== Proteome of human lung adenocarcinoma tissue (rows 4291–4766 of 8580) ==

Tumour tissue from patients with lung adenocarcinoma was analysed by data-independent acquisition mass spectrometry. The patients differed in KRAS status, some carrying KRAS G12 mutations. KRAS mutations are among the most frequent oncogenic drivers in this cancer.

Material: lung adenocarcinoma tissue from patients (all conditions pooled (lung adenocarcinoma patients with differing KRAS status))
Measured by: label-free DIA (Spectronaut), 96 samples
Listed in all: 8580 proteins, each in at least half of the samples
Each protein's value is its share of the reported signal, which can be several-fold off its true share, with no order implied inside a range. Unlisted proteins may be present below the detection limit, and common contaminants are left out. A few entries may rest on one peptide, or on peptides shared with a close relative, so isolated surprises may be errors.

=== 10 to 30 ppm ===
AAMP (Angio-associated migratory cell protein); ABAT (4-aminobutyrate aminotransferase, mitochondrial); ABCB10 (ATP-binding cassette sub-family B member 10, mitochondrial); ABCB8 (Mitochondrial potassium channel ATP-binding subunit); ABCD1 (ATP-binding cassette sub-family D member 1); ABI3BP (Target of Nesh-SH3); ABRAXAS2 (BRISC complex subunit Abraxas 2); ACAP1 (Arf-GAP with coiled-coil, ANK repeat and PH domain-containing protein 1); ACBD5 (Acyl-CoA-binding domain-containing protein 5).
ACOT11 (Acyl-coenzyme A thioesterase 11); ACSS3 (Acyl-CoA synthetase short-chain family member 3, mitochondrial); ACTN2 (Alpha-actinin-2); ACYP1 (Acylphosphatase-1); ADA (Adenosine deaminase); ADGRA3 (Adhesion G protein-coupled receptor A3); AFDN (Afadin); AFM (Afamin); AGPAT3 (1-acyl-sn-glycerol-3-phosphate acyltransferase gamma).
AIFM2 (Ferroptosis suppressor protein 1); AK6 (Adenylate kinase isoenzyme 6); AKR1C2 (Aldo-keto reductase family 1 member C2); AKR1C3 (Aldo-keto reductase family 1 member C3); AKT1S1 (Proline-rich AKT1 substrate 1); ALG10 (Dol-P-Glc:Glc(2)Man(9)GlcNAc(2)-PP-Dol alpha-1,2-glucosyltransferase); ALKBH5 (RNA demethylase ALKBH5); AMFR (E3 ubiquitin-protein ligase AMFR); ANAPC4 (Anaphase-promoting complex subunit 4).
ANAPC7 (Anaphase-promoting complex subunit 7); ANKHD1 (Ankyrin repeat and KH domain-containing protein 1); AP1S3 (AP-1 complex subunit sigma-3); APBB1IP (Amyloid beta A4 precursor protein-binding family B member 1-interacting protein); APOBEC3F (DNA dC->dU-editing enzyme APOBEC-3F); APOBEC3G (DNA dC->dU-editing enzyme APOBEC-3G); APOC2 (Apolipoprotein C-II); AQP4 (Aquaporin-4); ARFIP2 (Arfaptin-2).
ARG1 (Arginase-1); ARHGAP4 (Rho GTPase-activating protein 4); ARHGEF18 (Rho guanine nucleotide exchange factor 18); ARL6IP4 (ADP-ribosylation factor-like protein 6-interacting protein 4); ARSB (Arylsulfatase B); ATG4B (Cysteine protease ATG4B); ATG9A (Autophagy-related protein 9A); ATP2C1 (Calcium-transporting ATPase type 2C member 1); ATP8B1 (Phospholipid-transporting ATPase IC).
AUP1 (Lipid droplet-regulating VLDL assembly factor AUP1); B4GAT1 (Beta-1,4-glucuronyltransferase 1); BAD (Bcl2-associated agonist of cell death); BCAR1 (Breast cancer anti-estrogen resistance protein 1); BCL2 (Apoptosis regulator Bcl-2); BIN2 (Bridging integrator 2); BORCS7 (BLOC-1-related complex subunit 7); BORCS8 (BLOC-1-related complex subunit 8); BRD3 (Bromodomain-containing protein 3).
C1R (Complement C1r subcomponent); C8A (Complement component C8 alpha chain); CA13 (Carbonic anhydrase 13); CAB39L (Calcium-binding protein 39-like); CALCRL (Calcitonin gene-related peptide type 1 receptor); CAMLG (Guided entry of tail-anchored proteins factor CAMLG); CARD19 (Caspase recruitment domain-containing protein 19); CBL (E3 ubiquitin-protein ligase CBL); CBX1 (Chromobox protein homolog 1).
CCL18 (C-C motif chemokine 18); CCN5 (CCN family member 5); CCNY (Cyclin-Y); CD164L2 (CD164 sialomucin-like 2 protein); CD37 (Leukocyte antigen CD37); CDK4 (Cyclin-dependent kinase 4); CDK5 (Cyclin-dependent kinase 5); CDK6 (Cyclin-dependent kinase 6); CDK9 (Cyclin-dependent kinase 9).
CDKN2C (Cyclin-dependent kinase 4 inhibitor C); CEACAM1 (Cell adhesion molecule CEACAM1); CENPE (Centromere-associated protein E); CHORDC1 (Cysteine and histidine-rich domain-containing protein 1); CIAO3 (Cytosolic iron-sulfur assembly component 3); CLN5 (Bis(monoacylglycero)phosphate synthase CLN5); CLP1 (Polyribonucleotide 5'-hydroxyl-kinase Clp1); CNOT4 (CCR4-NOT transcription complex subunit 4); CNOT6L (CCR4-NOT transcription complex subunit 6-like).
COG1 (Conserved oligomeric Golgi complex subunit 1); COG2 (Conserved oligomeric Golgi complex subunit 2); COLEC12 (Collectin-12); COMMD6 (COMM domain-containing protein 6); CORO2A (Coronin-2A); COX17 (Cytochrome c oxidase copper chaperone); CPS1 (Carbamoyl-phosphate synthase [ammonia], mitochondrial); CPSF2 (Cleavage and polyadenylation specificity factor subunit 2); CRBN (Protein cereblon).
CRMP1 (Dihydropyrimidinase-related protein 1); CRNKL1 (Crooked neck-like protein 1); CROCC (Rootletin); CSNK1G2 (Casein kinase I isoform gamma-2); CTDSP1 (Carboxy-terminal domain RNA polymerase II polypeptide A small phosphatase 1); CUL4B (Cullin-4B); CUL5 (Cullin-5); CXCL17 (C-X-C motif chemokine 17); CYTH3 (Cytohesin-3).
DBR1 (Lariat debranching enzyme); DDX21 (Nucleolar RNA helicase 2); DDX3Y (ATP-dependent RNA helicase DDX3Y); DENND4B (DENN domain-containing protein 4B); DGAT1 (Diacylglycerol O-acyltransferase 1); DHCR24 (Delta(24)-sterol reductase); DHRS11 (Dehydrogenase/reductase SDR family member 11); DHRS3 (Short-chain dehydrogenase/reductase 3); DHRS9 (Dehydrogenase/reductase SDR family member 9).
DIMT1 (Dimethyladenosine transferase); DNAAF10 (Dynein axonemal assembly factor 10); DNAJB12 (DnaJ homolog subfamily B member 12); DNAJC1 (DnaJ homolog subfamily C member 1); DNAL4 (Dynein axonemal light chain 4); DNLZ (DNL-type zinc finger protein); DNMT1 (DNA (cytosine-5)-methyltransferase 1); DOCK10 (Dedicator of cytokinesis protein 10); DOK3 (Docking protein 3).
DPCD (Protein DPCD); DSP (Desmoplakin); DST (Dystonin); ECI2 (Enoyl-CoA delta isomerase 2); EDEM3 (ER degradation-enhancing alpha-mannosidase-like protein 3); ELOVL1 (Very long chain fatty acid elongase 1); ELP1 (Elongator complex protein 1); EMP3 (Epithelial membrane protein 3); ENOPH1 (Enolase-phosphatase E1).
ENPEP (Glutamyl aminopeptidase); EPHB3 (Ephrin type-B receptor 3); EPN2 (Epsin-2); ERICH3 (Glutamate-rich protein 3); EVI2B (Protein EVI2B); EXOC6B (Exocyst complex component 6B); EXOSC8 (Exosome complex component RRP43); FAM210A (Protein FAM210A); FAM8A1 (Protein FAM8A1).
FBXL18 (F-box/LRR-repeat protein 18); FBXL20 (F-box/LRR-repeat protein 20); FECH (Ferrochelatase, mitochondrial); FES (Tyrosine-protein kinase Fes/Fps); FGD4 (FYVE, RhoGEF and PH domain-containing protein 4); FLYWCH2 (FLYWCH family member 2); FMR1 (Fragile X messenger ribonucleoprotein 1); FNTB (Protein farnesyltransferase subunit beta); FOXRED1 (FAD-dependent oxidoreductase domain-containing protein 1).
FPGT (Fucose-1-phosphate guanylyltransferase); FPR3 (N-formyl peptide receptor 3); FRYL (Protein furry homolog-like); FXN (Frataxin, mitochondrial); FXYD3 (FXYD domain-containing ion transport regulator 3); GAL3ST4 (Galactose-3-O-sulfotransferase 4); GALNT2 (Polypeptide N-acetylgalactosaminyltransferase 2); GALNT3 (Polypeptide N-acetylgalactosaminyltransferase 3); GALNT7 (N-acetylgalactosaminyltransferase 7).
GALT (Galactose-1-phosphate uridylyltransferase); GDF15 (Growth/differentiation factor 15); GDPD1 (Lysophospholipase D GDPD1); GID8 (Glucose-induced degradation protein 8 homolog); GIGYF2 (GRB10-interacting GYF protein 2); GIMAP4 (GTPase IMAP family member 4); GIMAP7 (GTPase IMAP family member 7); GLCCI1 (Glucocorticoid-induced transcript 1 protein); GLUD2 (Glutamate dehydrogenase 2, mitochondrial).
GMEB1 (Glucocorticoid modulatory element-binding protein 1); GNAO1 (Guanine nucleotide-binding protein G(o) subunit alpha); GNG7 (Guanine nucleotide-binding protein G(I)/G(S)/G(O) subunit gamma-7); GOLGA2 (Golgin subfamily A member 2); GOLGA3 (Golgin subfamily A member 3); GOSR2 (Golgi SNAP receptor complex member 2); GPR108 (Protein GPR108); GRAMD4 (GRAM domain-containing protein 4); GRIPAP1 (GRIP1-associated protein 1).
GSDMB (Gasdermin-B); GSTA4 (Glutathione S-transferase A4); GTF3C3 (General transcription factor 3C polypeptide 3); GTPBP8 (GTP-binding protein 8); GUCY1A1 (Guanylate cyclase soluble subunit alpha-1); GUCY1B1 (Guanylate cyclase soluble subunit beta-1); HBS1L (HBS1-like protein); HBZ (Hemoglobin subunit zeta); HDAC7 (Histone deacetylase 7).
HEATR5A (HEAT repeat-containing protein 5A); HEXIM1 (Protein HEXIM1); HMBS (Porphobilinogen deaminase); HS6ST1 (Heparan-sulfate 6-O-sulfotransferase 1); HSD17B8 ((3R)-3-hydroxyacyl-CoA dehydrogenase); HTATSF1 (17S U2 SnRNP complex component HTATSF1); IDI1 (Isopentenyl-diphosphate Delta-isomerase 1); IFIH1 (Interferon-induced helicase C domain-containing protein 1); IFRD2 (Interferon-related developmental regulator 2).
IGHV3-13 (Immunoglobulin heavy variable 3-13); IGHV3-64D (Immunoglobulin heavy variable 3-64D); IGHV4-28 (Immunoglobulin heavy variable 4-28); IGHV5-10-1 (Immunoglobulin heavy variable 5-10-1); IGKV1-17 (Immunoglobulin kappa variable 1-17); INPP1 (Inositol polyphosphate 1-phosphatase); INTS13 (Integrator complex subunit 13); ISY1 (Pre-mRNA-splicing factor ISY1 homolog); ITGA2B (Integrin alpha-IIb).
ITIH3 (Inter-alpha-trypsin inhibitor heavy chain H3); ITPR2 (Inositol 1,4,5-trisphosphate-gated calcium channel ITPR2); ITPRID2 (Protein ITPRID2); IVNS1ABP (Influenza virus NS1A-binding protein); JMJD6 (Bifunctional arginine demethylase and lysyl-hydroxylase JMJD6); KATNA1 (Katanin p60 ATPase-containing subunit A1); KDELR1 (ER lumen protein-retaining receptor 1); KDM3B (Lysine-specific demethylase 3B); KTN1 (Kinectin).
KXD1 (KxDL motif-containing protein 1); L1RE1 (LINE-1 retrotransposable element ORF1 protein); L2HGDH (L-2-hydroxyglutarate dehydrogenase, mitochondrial); LAS1L (Ribosomal biogenesis protein LAS1L); LCMT1 (Leucine carboxyl methyltransferase 1); LDHD (Probable D-lactate dehydrogenase, mitochondrial); LETMD1 (LETM1 domain-containing protein 1); LIG3 (DNA ligase 3); LIMD1 (LIM domain-containing protein 1).
LOXL1 (Lysyl oxidase homolog 1); LRMDA (Leucine-rich melanocyte differentiation-associated protein); LRP1B (Low-density lipoprotein receptor-related protein 1B); LRRC25 (Leucine-rich repeat-containing protein 25); LSAMP (Limbic system-associated membrane protein); LSR (Lipolysis-stimulated lipoprotein receptor); LYRM2 (LYR motif-containing protein 2); MAEA (E3 ubiquitin-protein transferase MAEA); MAN1B1 (Endoplasmic reticulum mannosyl-oligosaccharide 1,2-alpha-mannosidase).
MAP1B (Microtubule-associated protein 1B); MAP4K3 (Mitogen-activated protein kinase kinase kinase kinase 3); MAPK10 (Mitogen-activated protein kinase 10); MAPK15 (Mitogen-activated protein kinase 15); MBNL2 (Muscleblind-like protein 2); MCAT (Malonyl-CoA-acyl carrier protein transacylase, mitochondrial); MCMBP (Mini-chromosome maintenance complex-binding protein); MDK (Midkine); MEMO1 (Protein MEMO1).
MEN1 (Menin); MFN1 (Mitofusin-1); MIER1 (Mesoderm induction early response protein 1); MINDY1 (Ubiquitin carboxyl-terminal hydrolase MINDY-1); MINDY3 (Ubiquitin carboxyl-terminal hydrolase MINDY-3); MIPEP (Mitochondrial intermediate peptidase); MKRN2 (E3 ubiquitin-protein ligase makorin-2); MLF2 (Myeloid leukemia factor 2); MLKL (Mixed lineage kinase domain-like protein).
MME (Neprilysin); MOB3C (MOB kinase activator 3C); MOCS2; MOSPD2 (Motile sperm domain-containing protein 2); MPZL2 (Myelin protein zero-like protein 2); MRGBP (MRG/MORF4L-binding protein); MRPL11 (Large ribosomal subunit protein uL11m); MRPL16 (Large ribosomal subunit protein uL16m); MRPL28 (Large ribosomal subunit protein bL28m).
MRPS21 (Small ribosomal subunit protein bS21m); MRPS33 (Small ribosomal subunit protein mS33); MRPS34 (Small ribosomal subunit protein mS34); MT-ND5 (NADH-ubiquinone oxidoreductase chain 5); MXRA7 (Matrix-remodeling-associated protein 7); MXRA8 (Matrix remodeling-associated protein 8); NAA20 (N-alpha-acetyltransferase 20); NBR1 (Next to BRCA1 gene 1 protein); NCKAP1 (Nck-associated protein 1).
NECTIN2 (Nectin-2); NFATC2 (Nuclear factor of activated T-cells, cytoplasmic 2); NGLY1 (Peptide-N(4)-(N-acetyl-beta-glucosaminyl)asparagine amidase); NHLRC3 (NHL repeat-containing protein 3); NOB1 (RNA-binding protein NOB1); NOP16 (Nucleolar protein 16); NT5C3B (7-methylguanosine phosphate-specific 5'-nucleotidase); NTAN1 (Protein N-terminal asparagine amidohydrolase); NTMT1 (N-terminal Xaa-Pro-Lys N-methyltransferase 1).
NUP214 (Nuclear pore complex protein Nup214); NUP88 (Nuclear pore complex protein Nup88); NXN (Nucleoredoxin); ODF3B; OGA (Protein O-GlcNAcase); OGFOD3 (2-oxoglutarate and iron-dependent oxygenase domain-containing protein 3); ORMDL1 (ORM1-like protein 1); OS9 (Protein OS-9); OSBPL2 (Oxysterol-binding protein-related protein 2).
OSBPL3 (Oxysterol-binding protein-related protein 3); P3H1 (Prolyl 3-hydroxylase 1); PADI4 (Protein-arginine deiminase type-4); PAK6 (Serine/threonine-protein kinase PAK 6); PARP10 (Protein mono-ADP-ribosyltransferase PARP10); PCTP (Phosphatidylcholine transfer protein); PDCL3 (Phosducin-like protein 3); PGGT1B (Geranylgeranyl transferase type-1 subunit beta); PHKA2 (Phosphorylase b kinase regulatory subunit alpha, liver isoform).
PIH1D1 (PIH1 domain-containing protein 1); PIK3CD (Phosphatidylinositol 4,5-bisphosphate 3-kinase catalytic subunit delta isoform); PIK3R1 (Phosphatidylinositol 3-kinase regulatory subunit alpha); PIK3R4 (Phosphoinositide 3-kinase regulatory subunit 4); PIP5K1A (Phosphatidylinositol 4-phosphate 5-kinase type-1 alpha); PLEKHA2 (Pleckstrin homology domain-containing family A member 2); PLEKHA5 (Pleckstrin homology domain-containing family A member 5); POLD2 (DNA polymerase delta subunit 2); POLE3 (DNA polymerase epsilon subunit 3).
POLR2H (DNA-directed RNA polymerases I, II, and III subunit RPABC3); POLR2J (DNA-directed RNA polymerase II subunit RPB11-a); POLR2K (DNA-directed RNA polymerases I, II, and III subunit RPABC4); POLR3F (DNA-directed RNA polymerase III subunit RPC6); POU2F1 (POU domain, class 2, transcription factor 1); PPFIBP2 (Liprin-beta-2); PPHLN1 (Periphilin-1); PPIL4 (Peptidyl-prolyl cis-trans isomerase-like 4); PPP1R14B (Protein phosphatase 1 regulatory subunit 14B).
PPP1R21 (Protein phosphatase 1 regulatory subunit 21); PPP6R2 (Serine/threonine-protein phosphatase 6 regulatory subunit 2); PRTFDC1 (Phosphoribosyltransferase domain-containing protein 1); PSME3IP1 (PSME3-interacting protein); PSMG2 (Proteasome assembly chaperone 2); PTDSS2 (Phosphatidylserine synthase 2); PTPN9 (Tyrosine-protein phosphatase non-receptor type 9); QTRT2 (Queuine tRNA-ribosyltransferase accessory subunit 2); RAB31 (Ras-related protein Rab-31).
RAB37 (Ras-related protein Rab-37); RABGAP1 (Rab GTPase-activating protein 1); RAD1 (Cell cycle checkpoint protein RAD1); RALGAPA2 (Ral GTPase-activating protein subunit alpha-2); RASIP1 (Ras-interacting protein 1); RBBP5 (Retinoblastoma-binding protein 5); RBBP9 (Serine hydrolase RBBP9); RBM10; RBM15B (Putative RNA-binding protein 15B).
RBMS3 (RNA-binding motif, single-stranded-interacting protein 3); RCC1L (RCC1-like G exchanging factor-like protein); RCOR1 (REST corepressor 1); RCOR3 (REST corepressor 3); RCSD1 (CapZ-interacting protein); RELCH (RAB11-binding protein RELCH); REPS1 (RalBP1-associated Eps domain-containing protein 1); RETSAT (All-trans-retinol 13,14-reductase); RGN (Regucalcin).
RGPD4 (RanBP2-like and GRIP domain-containing protein 4); RGS10 (Regulator of G-protein signaling 10); RIOX1 (Ribosomal oxygenase 1); RIPOR1 (Rho family-interacting cell polarization regulator 1); RNASE6 (Ribonuclease K6); RNF114 (E3 ubiquitin-protein ligase RNF114); RNF185 (E3 ubiquitin-protein ligase RNF185); RNF2 (E3 ubiquitin-protein ligase RING2); ROCK1 (Rho-associated protein kinase 1).
ROGDI (Protein rogdi homolog); RPAP3 (RNA polymerase II-associated protein 3); RPL26L1 (Ribosomal protein uL24-like); RPL7L1 (Ribosomal protein uL30-like); RPP38 (Ribonuclease P protein subunit p38); RPP40 (Ribonuclease P protein subunit p40); RPS4Y1 (Small ribosomal subunit protein eS4, Y isoform 1); RPS6KA1 (Ribosomal protein S6 kinase alpha-1); RPS6KA4 (Ribosomal protein S6 kinase alpha-4).
RRM1 (Ribonucleoside-diphosphate reductase large subunit); RRP9 (U3 small nucleolar RNA-interacting protein 2); RRS1 (Ribosome biogenesis regulatory protein homolog); RSRC2 (Arginine/serine-rich coiled-coil protein 2); RTN2 (Reticulon-2); RWDD1 (RWD domain-containing protein 1); SAMD9 (Sterile alpha motif domain-containing protein 9); SAP30L (Histone deacetylase complex subunit SAP30L); SASH3 (SAM and SH3 domain-containing protein 3).
SBF1 (Myotubularin-related protein 5); SCO1 (Protein SCO1 homolog, mitochondrial); SEC24B (Protein transport protein Sec24B); SEL1L (Protein sel-1 homolog 1); SELENOW (Selenoprotein W); SELPLG (P-selectin glycoprotein ligand 1); SEMA3B (Semaphorin-3B); SEPTIN3 (Neuronal-specific septin-3); SF3B5 (Splicing factor 3B subunit 5).
SGPP1 (Sphingosine-1-phosphate phosphatase 1); SH3BGRL2 (SH3 domain-binding glutamic acid-rich-like protein 2); SHOC2 (Leucine-rich repeat protein SHOC-2); SIDT2 (SID1 transmembrane family member 2); SIGIRR (Single Ig IL-1-related receptor); SLC16A3 (Monocarboxylate transporter 4); SLC25A10 (Mitochondrial dicarboxylate carrier); SLC25A46 (Mitochondrial outer membrane protein SLC25A46); SLC29A1 (Equilibrative nucleoside transporter 1).
SLC30A1 (Proton-coupled zinc antiporter SLC30A1); SLC37A4 (Glucose-6-phosphate exchanger SLC37A4); SLC38A7 (Sodium-coupled neutral amino acid transporter 7); SLC49A4 (Solute carrier family 49 member 4); SLMAP (Sarcolemmal membrane-associated protein); SMAD4 (Mothers against decapentaplegic homolog 4); SMPD1 (Sphingomyelin phosphodiesterase); SMPD4 (Sphingomyelin phosphodiesterase 4); SMTN (Smoothelin).
SNX33 (Sorting nexin-33); SORL1 (Sortilin-related receptor); SP100 (Nuclear autoantigen Sp-100); SPATA20 (Spermatogenesis-associated protein 20); SPATA5; SPATS2L (SPATS2-like protein); SPRYD7 (SPRY domain-containing protein 7); SRA1 (Steroid receptor RNA activator 1); SRGN (Serglycin).
SRP19 (Signal recognition particle 19 kDa protein); SRPRA (Signal recognition particle receptor subunit alpha); SSBP3 (Single-stranded DNA-binding protein 3); STAM (Signal transducing adapter molecule 1); STAT5B (Signal transducer and activator of transcription 5B); STK11IP (Serine/threonine-protein kinase 11-interacting protein); STK26 (Serine/threonine-protein kinase 26); SULT1A2 (Sulfotransferase 1A2); SURF1 (Surfeit locus protein 1).
SVIL (Supervillin); SVIP (Small VCP/p97-interacting protein); SYNJ1 (Synaptojanin-1); SYNPO2 (Synaptopodin-2); SYVN1 (E3 ubiquitin-protein ligase synoviolin); TAF7 (Transcription initiation factor TFIID subunit 7); TASP1 (Threonine aspartase 1); TBC1D10A (TBC1 domain family member 10A); TBC1D2 (TBC1 domain family member 2A).
TBC1D4 (TBC1 domain family member 4); TBCEL (Tubulin-specific chaperone cofactor E-like protein); TBL3 (Transducin beta-like protein 3); TESC (Calcineurin B homologous protein 3); TFCP2 (Alpha-globin transcription factor CP2); THAP11 (THAP domain-containing protein 11); THNSL1 (Threonine synthase-like 1); TIMM10B (Mitochondrial import inner membrane translocase subunit Tim10 B); TLR2 (Toll-like receptor 2).
TM9SF1 (Transmembrane 9 superfamily member 1); TMA16 (Translation machinery-associated protein 16); TMED3 (Transmembrane emp24 domain-containing protein 3); TMEM104 (Transmembrane protein 104); TMEM177 (Transmembrane protein 177); TMEM208 (Transmembrane protein 208); TMEM263 (Transmembrane protein 263); TMEM41B (Transmembrane protein 41B); TMEM63B (Mechanosensitive cation channel TMEM63B).
TMEM68 (DGAT1/2-independent enzyme synthesizing storage lipids); TMEM87A (Transmembrane protein 87A); TMPPE (Transmembrane protein with metallophosphoesterase domain); TNPO2 (Transportin-2); TOMM5 (Mitochondrial import receptor subunit TOM5 homolog); TOR3A (Torsin-3A); TP53I11 (Tumor protein p53-inducible protein 11); TPR (Nucleoprotein TPR); TPRN (Taperin).
TRIM4 (E3 ubiquitin-protein ligase TRIM4); TRIM56 (E3 ubiquitin-protein ligase TRIM56); TRIR (Telomerase RNA component interacting RNase); TRMT6 (tRNA (adenine(58)-N(1))-methyltransferase non-catalytic subunit TRM6); TRMT61A (tRNA (adenine(58)-N(1))-methyltransferase catalytic subunit TRMT61A); TSC22D1 (TSC22 domain family protein 1); TSEN34 (tRNA-splicing endonuclease subunit Sen34); TSPAN15 (Tetraspanin-15); TSPAN8 (Tetraspanin-8).
TSR1 (Pre-rRNA-processing protein TSR1 homolog); TSR2 (Pre-rRNA-processing protein TSR2 homolog); TUBB8 (Tubulin beta-8 chain); TXNIP (Thioredoxin-interacting protein); UBR1 (E3 ubiquitin-protein ligase UBR1); UPF2 (Regulator of nonsense transcripts 2); USP39 (Ubiquitin carboxyl-terminal hydrolase 39); USP47 (Ubiquitin carboxyl-terminal hydrolase 47); VRK1 (Serine/threonine-protein kinase VRK1).
WARS2 (Tryptophan--tRNA ligase, mitochondrial); WASHC2A (WASH complex subunit 2A); WBP2 (WW domain-binding protein 2); WDFY4 (WD repeat- and FYVE domain-containing protein 4); WLS (Protein wntless homolog); WTAP (Pre-mRNA-splicing regulator WTAP); WWP1 (NEDD4-like E3 ubiquitin-protein ligase WWP1); XIAP (E3 ubiquitin-protein ligase XIAP); XRCC4 (DNA repair protein XRCC4).
YIF1B (Protein YIF1B); YME1L1 (ATP-dependent zinc metalloprotease YME1L1); YTHDC1 (YTH domain-containing protein 1); ZC3H4 (Zinc finger CCCH domain-containing protein 4); ZC3HAV1L (Zinc finger CCCH-type antiviral protein 1-like); ZFYVE19 (Abscission/NoCut checkpoint regulator); ZFYVE21 (Zinc finger FYVE domain-containing protein 21); ZNF638 (Zinc finger protein 638).